## rbbp7 (Histone-binding protein RBBP7), Xenopus laevis

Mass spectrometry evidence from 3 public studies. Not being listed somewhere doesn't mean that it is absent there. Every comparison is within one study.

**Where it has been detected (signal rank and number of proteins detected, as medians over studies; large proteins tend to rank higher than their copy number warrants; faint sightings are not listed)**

oocytes	#570 of 5100 (1 study)

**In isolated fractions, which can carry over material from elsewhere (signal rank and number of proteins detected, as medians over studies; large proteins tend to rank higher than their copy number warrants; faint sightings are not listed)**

egg extract, chromatin	#11 of 1100 (2 studies, 9 to 13)

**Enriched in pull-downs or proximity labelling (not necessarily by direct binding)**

SCAI-N antibody pull-down vs control IgG — antibody pull-downs from Xenopus laevis egg extract — 14-fold (n=4)